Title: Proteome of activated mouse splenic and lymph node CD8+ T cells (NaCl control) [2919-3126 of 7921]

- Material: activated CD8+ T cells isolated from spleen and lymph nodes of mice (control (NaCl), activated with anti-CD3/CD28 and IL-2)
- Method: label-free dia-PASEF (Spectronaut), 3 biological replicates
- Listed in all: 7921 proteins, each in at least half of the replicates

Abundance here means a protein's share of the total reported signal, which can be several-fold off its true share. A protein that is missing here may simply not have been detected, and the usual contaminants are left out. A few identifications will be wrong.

gene	accession	description	share (ppm)
Eef1akmt4-Ece2/Eef1akmt4	P0DPD9	EEF1AKMT4-ECE2 readthrough transcript protein	46
Capns1	O88456	Calpain small subunit 1	46
Itgb1	P09055	Integrin beta-1	46
Lig3	P97386	DNA ligase 3	46
Asl	Q91YI0	Argininosuccinate lyase	46
Map1lc3b	Q9CQV6	Microtubule-associated protein 1 light chain 3 beta	46
Q3U6N9	Q3U6N9	UPF0488 protein C8orf33 homolog	46
Pals2	Q9JLB0	Protein PALS2	46
Mrps17	Q9CQE3	Small ribosomal subunit protein uS17m	46
Mavs	Q8VCF0	Mitochondrial antiviral-signaling protein	46
Naxd	Q9CZ42	ATP-dependent (S)-NAD(P)H-hydrate dehydratase	46
Eif4g3	A0A0N4SVL0	Eukaryotic translation initiation factor 4 gamma 3	46
Cep55	Q8BT07	Centrosomal protein of 55 kDa	46
Mrps2	Q924T2	Small ribosomal subunit protein uS2m	46
Fam114a2	Q8VE88	Protein FAM114A2	46
Ska2	Q9CR46	SKA complex subunit 2	46
Rpusd2	Q149F1	Pseudouridylate synthase RPUSD2	46
Casp7	P97864	Caspase-7	46
Knop1	H7BX94	Lysine-rich nucleolar protein 1	46
Mcrip1	Q3UGS4	Mapk-regulated corepressor-interacting protein 1	46
Lrpap1	P55302	Alpha-2-macroglobulin receptor-associated protein	46
Nrf1	Q99K73	TGS domain-containing protein	46
Lysmd2	Q9D7V2	LysM and putative peptidoglycan-binding domain-containing protein 2	46
Znf598	Q80YR4	E3 ubiquitin-protein ligase ZNF598	45
Cpped1	Q8BFS6	Serine/threonine-protein phosphatase CPPED1	45
Strn	O55106	Striatin	45
Kif20a	P97329	Kinesin-like protein KIF20A	45
Ctr9	Q62018	RNA polymerase-associated protein CTR9 homolog	45
Plbd2	Q3TCN2	Putative phospholipase B-like 2	45
Pgm3	Q9CYR6	Phosphoacetylglucosamine mutase	45
Ddx19b	Q8R3C7	RNA helicase	45
Zc3h4	Q6ZPZ3	Zinc finger CCCH domain-containing protein 4	45
Vcl	Q64727	Vinculin	45
Zc3h13	E9Q784	Zinc finger CCCH domain-containing protein 13	45
Znf593	Q9DB42	Zinc finger protein 593	45
Ccdc124	Q9D8X2	Coiled-coil domain-containing protein 124	45
Gsk3b	Q9WV60	Glycogen synthase kinase-3 beta	45
Med20	Q9R0X0	Mediator of RNA polymerase II transcription subunit 20	45
Pelo	Q80X73	Protein pelota homolog	45
Irf2bp2	E9Q1P8	Interferon regulatory factor 2-binding protein 2	45
Aen	Q9CZI9	Apoptosis-enhancing nuclease	45
Tbcd	Q8BYA0	Tubulin-specific chaperone D	45
Prkrip1	Q9CWV6	PRKR-interacting protein 1	45
Tbrg1	Q3UB74	Transforming growth factor beta regulator 1	45
Nsmce1	A0A0R4J0C0	Non-structural maintenance of chromosomes element 1 homolog	45
Kdm3b	Q6ZPY7	Lysine-specific demethylase 3B	45
Tarbp1	E9Q368	tRNA (guanosine(18)-2'-O)-methyltransferase TARBP1	45
Dtx3l	Q3UIR3	E3 ubiquitin-protein ligase DTX3L	45
Ring1	O35730	E3 ubiquitin-protein ligase RING1	45
Prpf18	Q8BM39	Pre-mRNA-splicing factor 18	45
Pomp	Q9CQT5	Proteasome maturation protein	45
Cpsf4	B2LVG5	Cleavage and polyadenylation specificity factor subunit 4	45
Ptgr3	Q8BGC4	Prostaglandin reductase-3	45
Bid	P70444	BH3-interacting domain death agonist	45
Ncf1	Q09014	Neutrophil cytosol factor 1	45
Cnp	P16330	2',3'-cyclic-nucleotide 3'-phosphodiesterase	45
Cry1	P97784	Cryptochrome-1	45
Riok1	Q922Q2	Serine/threonine-protein kinase RIO1	45
Aasdhppt	Q9CQF6	L-aminoadipate-semialdehyde dehydrogenase-phosphopantetheinyl transferase	45
Atp13a1	Q9EPE9	Endoplasmic reticulum transmembrane helix translocase	45
Sqor	Q9R112	Sulfide:quinone oxidoreductase, mitochondrial	45
Setd1a	E9PYH6	Histone-lysine N-methyltransferase SETD1A	45
Tsc22d4	Q9EQN3	TSC22 domain family protein 4	44
Tdrp	Q8C5P7	Testis development-related protein	44
Prpf39	E9QJV4	Pre-mRNA-processing factor 39	44
Rwdd2b	Q99M03	RWD domain-containing protein 2B	44
Dhx29	Q6PGC1	ATP-dependent RNA helicase DHX29	44
Patl1	Q3TC46	Protein PAT1 homolog 1	44
Dhx16	G3X8X0	RNA helicase	44
Kmt2b	O08550	Histone-lysine N-methyltransferase 2B	44
Utp23	Q9CX11	rRNA-processing protein UTP23 homolog	44
Atxn7l3b	Q3UD01	Ataxin-7-like protein 3B	44
Ppp2r5a	Q6PD03	Serine/threonine-protein phosphatase 2A 56 kDa regulatory subunit alpha isoform	44
Pot1b	H7BX60	Protection of telomeres protein 1	44
Exoc4	O35382	Exocyst complex component 4	44
Cdk12	Q14AX6	Cyclin-dependent kinase 12	44
Mdc1	Q5PSV9	Mediator of DNA damage checkpoint protein 1	44
Cip2a	Q8BWY9	Protein CIP2A	44
Psmd10	Q9Z2X2	26S proteasome non-ATPase regulatory subunit 10	44
Lamtor2	Q9JHS3	Ragulator complex protein LAMTOR2	44
Ercc1	P07903	DNA excision repair protein ERCC-1	44
Bcat2	O35855	Branched-chain-amino-acid aminotransferase, mitochondrial	44
Lpcat3	Q91V01	Lysophospholipid acyltransferase 5	44
Prcc	Q9EQC8	Papillary Renal Cell carcinoma (Translocation-associated)	44
Upf3b	Q3ULL6	UPF3 regulator of nonsense transcripts homolog B (yeast)	44
Thoc5	Q8BKT7	THO complex subunit 5 homolog	44
Usp38	Q8BW70	Ubiquitin carboxyl-terminal hydrolase 38	44
Ifng	P01580	Interferon gamma	44
Tnfaip8l2	Q9D8Y7	Tumor necrosis factor alpha-induced protein 8-like protein 2	44
Szrd1	Q6NXN1	SUZ RNA-binding domain-containing	44
Slc4a7	F8VQC9	Anion exchange protein	44
Fundc2	Q9D6K8	FUN14 domain-containing protein 2	44
Fadd	Q61160	FAS-associated death domain protein	44
Rer1	Q9CQU3	Protein RER1	44
S100a10	P08207	Protein S100-A10	44
Rap2b	P61226	Ras-related protein Rap-2b	44
Pcca	Q91ZA3	Propionyl-CoA carboxylase alpha chain, mitochondrial	44
Elovl1	Q9JLJ5	Very long chain fatty acid elongase 1	44
Lias	Q99M04	Lipoyl synthase, mitochondrial	44
Gmnn	O88513	Geminin	44
Etfdh	Q921G7	Electron transfer flavoprotein-ubiquinone oxidoreductase, mitochondrial	44
Eef1akmt1	Q9CY45	EEF1A lysine methyltransferase 1	43
Timeless	Q9R1X4	Protein timeless homolog	43
Ndufs5	Q99LY9	NADH dehydrogenase [ubiquinone] iron-sulfur protein 5	43
Mrpl3	Q99N95	Large ribosomal subunit protein uL3m	43
Bicd2	Q921C5	Protein bicaudal D homolog 2	43
Pgm2	Q7TSV4	Phosphopentomutase	43
Ago2	Q8CJG0	Protein argonaute-2	43
Shq1	Q7TMX5	Protein SHQ1 homolog	43
Gpn3	Q9D3W4	GPN-loop GTPase 3	43
Xpo6	Q924Z6	Exportin-6	43
Abitram	Q80ZQ9	Protein Abitram	43
Dck	P43346	Deoxycytidine kinase	43
Tbce	Q8CIV8	Tubulin-specific chaperone E	43
Med8	Q9D7W5	Mediator of RNA polymerase II transcription subunit 8	43
Orc1	Q9Z1N2	Origin recognition complex subunit 1	43
Gm50478	A0A494BB10	Predicted gene, 50478	43
Vps45	P97390	Vacuolar protein sorting-associated protein 45	43
Rftn1	Q6A0D4	Raftlin	43
Znf143	O70230	Zinc finger protein 143	43
Ctnnbl1	Q9CWL8	Beta-catenin-like protein 1	43
Sirt2	Q8VDQ8	NAD-dependent protein deacetylase sirtuin-2	43
Ptcd2	Q8R3K3	Pentatricopeptide repeat-containing protein 2, mitochondrial	43
Smarcc2	Q3UID0	SWI/SNF complex subunit SMARCC2	43
Lrch1	P62046	Leucine-rich repeat and calponin homology domain-containing protein 1	43
Fkbp15	Q6P9Q6	FK506-binding protein 15	43
Parp3	Q3ULW8	Protein mono-ADP-ribosyltransferase PARP3	43
Ercc6l	Q8BHK9	DNA excision repair protein ERCC-6-like	43
Cfl2	P45591	Cofilin-2	43
Arl2	Q9D0J4	ADP-ribosylation factor-like protein 2	43
Ubp1	Q811S7	Upstream-binding protein 1	43
Ech1	O35459	Delta(3,5)-Delta(2,4)-dienoyl-CoA isomerase, mitochondrial	43
Tmco1	Q921L3	Calcium load-activated calcium channel	43
Mars2	Q499X9	Methionine--tRNA ligase, mitochondrial	43
Kdm5c	P41230	Lysine-specific demethylase 5C	43
Rheb	Q921J2	GTP-binding protein Rheb	43
Dph3	Q8K0W9	Diphthamide biosynthesis protein 3	42
Ehmt1	Q5DW34	Histone-lysine N-methyltransferase EHMT1	42
Slc2a1	P17809	Solute carrier family 2, facilitated glucose transporter member 1	42
Mms19	Q9D071	MMS19 nucleotide excision repair protein homolog	42
Rab27a	Q9ERI2	Ras-related protein Rab-27A	42
Commd8	Q9CZG3	COMM domain-containing protein 8	42
Dhrs4	Q99LB2	Dehydrogenase/reductase SDR family member 4	42
Haus6	Q6NV99	HAUS augmin-like complex, subunit 6	42
Hmg20a	Q9DC33	High mobility group protein 20A	42
Etv6	P97360	Transcription factor ETV6	42
Znf330	Q922H9	Zinc finger protein 330	42
Gng12	Q9DAS9	Guanine nucleotide-binding protein G(I)/G(S)/G(O) subunit gamma-12	42
Armc10	Q9D0L7	Armadillo repeat-containing protein 10	42
Nhlrc2	Q8BZW8	NHL repeat-containing protein 2	42
Ubr5	A0A2I3BQS6	E3 ubiquitin-protein ligase UBR5	42
Ddx55	Q6ZPL9	ATP-dependent RNA helicase DDX55	42
Twf1	Q91YR1	Twinfilin-1	42
Ddx51	Q6P9R1	ATP-dependent RNA helicase DDX51	42
Hsbp1	Q9CQZ1	Heat shock factor-binding protein 1	42
Dph2	Q9CR25	2-(3-amino-3-carboxypropyl)histidine synthase subunit 2	42
Rab11fip1	E9Q8L9	Rab11 family-interacting protein 1	42
Cacul1	Q8R0X2	CDK2-associated and cullin domain-containing protein 1	42
Cisd1	Q91WS0	CDGSH iron-sulfur domain-containing protein 1	42
Ap1s2	Q3TIV9	AP complex subunit sigma	42
Daxx	A0A068BEP5	Death domain-associated protein 6	42
Tfdp1	Q08639	Transcription factor Dp-1	42
Trappc2l	Q9JME7	Trafficking protein particle complex subunit 2-like protein	42
Bcl7b	Q921K9	B-cell CLL/lymphoma 7 protein family member B	42
Orc5	Q9WUV0	Origin recognition complex subunit 5	42
Nom1	Q3UFM5	Nucleolar MIF4G domain-containing protein 1	42
Stambp	Q9CQ26	STAM-binding protein	42
Fgfr1op2	Q9CRA9	FGFR1 oncogene partner 2 homolog	42
Mrpl51	Q9CPY1	Large ribosomal subunit protein mL51	42
Tomm20	Q9DCC8	Mitochondrial import receptor subunit TOM20 homolog	42
Jagn1	Q5XKN4	Protein jagunal homolog 1	42
Pole4	Q9CQ36	DNA polymerase epsilon subunit 4	42
Wdr89	Q9D0R9	WD repeat-containing protein 89	42
Man2b1	O09159	Lysosomal alpha-mannosidase	42
Ldah	Q8BVA5	Lipid droplet-associated hydrolase	42
Pex19	Q8VCI5	Peroxisomal biogenesis factor 19	42
Rgs3	Q9DC04	Regulator of G-protein signaling 3	42
Brd9	A0A0R4J175	Bromodomain-containing protein 9	41
Nbn	Q9R207	Nibrin	41
Atp6v1b1	Q91YH6	V-type proton ATPase subunit B, kidney isoform	41
Xrcc1	Q60596	DNA repair protein XRCC1	41
Gins3	Q9CY94	DNA replication complex GINS protein PSF3	41
Igf2r	Q07113	Cation-independent mannose-6-phosphate receptor	41
Arid4a	F8VPQ2	AT-rich interactive domain-containing protein 4A	41
Dhrs1	Q99L04	Dehydrogenase/reductase SDR family member 1	41
Pttg1	Q9CQJ7	Securin	41
Gfm2	Q8R2Q4	Ribosome-releasing factor 2, mitochondrial	41
Mrps34	Q9JIK9	Small ribosomal subunit protein mS34	41
Retreg3	Q9CQV4	Reticulophagy regulator 3	41
Hikeshi	Q9DD02	Protein Hikeshi	41
Brox	Q8K2Q7	BRO1 domain-containing protein BROX	41
Dgcr8	Q9EQM6	Microprocessor complex subunit DGCR8	41
Krt19	P19001	Keratin, type I cytoskeletal 19	41
Pogz	Q8BZH4	Pogo transposable element with ZNF domain	41
Cyb5b	Q9CQX2	Cytochrome b5 type B	41
Mrpl20	Q9CQL4	Large ribosomal subunit protein bL20m	41
Aurka	P97477	Aurora kinase A	41
Pgam5	Q8BX10	Serine/threonine-protein phosphatase PGAM5, mitochondrial	41
Katna1	E9QKG2	Katanin p60 ATPase-containing subunit A1	41
Zfp217	Q3U0X6	Zinc finger protein 217	41
Ttpal	Q9D3D0	Alpha-tocopherol transfer protein-like	41
Arhgap17	Q3UIA2	Rho GTPase-activating protein 17	41
Mrpl32	Q9DCI9	Large ribosomal subunit protein bL32m	41
Ddx50	Q99MJ9	ATP-dependent RNA helicase DDX50	41
Crebbp	P45481	Histone lysine acetyltransferase CREBBP	41
Washc1	Q8VDD8	WASH complex subunit 1	41
Uqcc1	Q9CWU6	Ubiquinol-cytochrome c reductase complex assembly factor 1	41
Armc8	G3X920	Armadillo repeat-containing protein 8	41